pdx-1 (Probable pyridoxal 5'-phosphate synthase subunit pdx-1) in Neurospora crassa [Q9C1K6]

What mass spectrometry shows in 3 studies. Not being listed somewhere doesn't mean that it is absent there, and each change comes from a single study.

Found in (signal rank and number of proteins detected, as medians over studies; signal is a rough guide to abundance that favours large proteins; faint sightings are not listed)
• cultured cells | #33 of 3200 (2 studies, 15 to 51)
• mycelium | #120 of 3600 (1 study)
• conidia | #590 of 3600 (1 study)